cdc3, Profilin, Schizosaccharomyces pombe

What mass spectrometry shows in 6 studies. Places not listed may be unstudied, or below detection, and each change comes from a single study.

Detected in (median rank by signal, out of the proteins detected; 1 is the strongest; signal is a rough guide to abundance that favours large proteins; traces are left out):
cultured cells	#580 of 1800 (4 studies, 290 to 820)

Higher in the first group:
Schizosaccharomyces pombe whole-cell lysates; phosphate-free medium for 12 h vs before starvation: 1.3×
Schizosaccharomyces pombe whole-cell lysates; phosphate-free medium for 24 h vs before starvation: 1.6×
culture medium of Schizosaccharomyces pombe cells grown in defined synthetic medium for 12 h; phosphate starvation for 12 h vs phosphate-replete medium: 6× (n=3)